**DJ-1 protein homolog F (DJ1F), Arabidopsis thaliana [Q9M1G8]**

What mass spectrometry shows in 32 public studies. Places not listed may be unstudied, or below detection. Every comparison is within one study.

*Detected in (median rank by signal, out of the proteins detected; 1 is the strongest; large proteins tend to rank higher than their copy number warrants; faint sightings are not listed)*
* root; rank 1100 of 4800 (3 studies, 1000 to 1600)
* whole plant; rank 1500 of 4600 (4 studies, 290 to 4400)
* leaf; rank 1200 of 3000 (9 studies, middle half 980 to 1300)
* shoot; rank 1600 of 4400 (5 studies, 1400 to 3100)
* rosette; rank 1300 of 3100 (4 studies, 580 to 2300)
* seedling; rank 1600 of 4500 (6 studies, 1500 to 2200)
* leaf epidermis; rank 2300 of 3700 (1 study)

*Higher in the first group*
* rosette leaves of hydroponically grown Arabidopsis thaliana Col-0 plants | iron deficiency vs control | 1.6× (n=4)
* rosette leaves of hydroponically grown Arabidopsis thaliana Col-0 plants | simultaneous copper and iron deficiency vs control | 1.7× (n=4)
* whole seedlings of Arabidopsis thaliana Col-0 grown 3 days in the dark | 72 h white light vs 0 h (etiolated) | 3× (n=3)
* whole seedlings of Arabidopsis thaliana Col-0 grown 3 days in the dark | 96 h white light vs 0 h (etiolated) | 8.7× (n=3)

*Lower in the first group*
* leaves of 28-day-old Arabidopsis thaliana plants | pNHP1 line vs wild type | 1.7× (n=3)
* leaves of 28-day-old Arabidopsis thaliana plants | pNHP2 line vs wild type | 1.8× (n=3)
* whole Arabidopsis thaliana plants | var1-1 mutant vs wild type, under cold stress at 12 °C | 5.5× (n=3)
* Arabidopsis thaliana Col-0 plants | carbon starvation vs control with carbon | 3.5× (n=4)
* Arabidopsis thaliana plants | carbon starvation vs control with carbon, in atg5 knockout | 1.8× (n=4)
* Arabidopsis thaliana plants | carbon starvation vs control with carbon, in atg7 knockout | 1.9× (n=4)
* Arabidopsis thaliana plants | carbon starvation vs control with carbon, in atg8 nine-gene mutant | 2.9× (n=4)

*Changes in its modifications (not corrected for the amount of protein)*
* K308 ubiquitination (K-ε-GG) (Q9M1G8): 10-day-old Arabidopsis thaliana seedlings | dexamethasone (10 µM, 6 h, VND7 induction) vs mock, in VND7-VP16-GR line | quantified only in VND7 mock (n=4)